**OSJNBa0093O08.1 (non-specific serine/threonine protein kinase), Oryza sativa**

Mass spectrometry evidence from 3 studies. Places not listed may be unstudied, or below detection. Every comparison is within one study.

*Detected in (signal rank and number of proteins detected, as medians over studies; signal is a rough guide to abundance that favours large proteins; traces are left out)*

• seedling  no. 1400 of 4200 (1 study)
• leaf  no. 2200 of 7700 (2 studies, 2100 to 2400)

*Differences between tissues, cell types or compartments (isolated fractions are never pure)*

• seed vs leaf — Oryza sativa — 6.1× lower (n=3)